== DYNLL2 (Dynein light chain) in Macaca fascicularis [A0A2K5VTY5] ==

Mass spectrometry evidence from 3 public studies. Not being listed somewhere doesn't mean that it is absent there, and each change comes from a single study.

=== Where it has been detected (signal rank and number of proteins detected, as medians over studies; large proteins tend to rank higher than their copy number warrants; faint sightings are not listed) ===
- spinal cord  rank 380 of 5200 (1 study)
- liver  rank 450 of 4300 (1 study)
- cerebral cortex  rank 560 of 5300 (1 study)

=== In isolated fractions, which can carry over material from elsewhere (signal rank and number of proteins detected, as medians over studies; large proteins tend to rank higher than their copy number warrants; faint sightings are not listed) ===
- cerebral cortex, synaptosomes  rank 1200 of 7900 (1 study)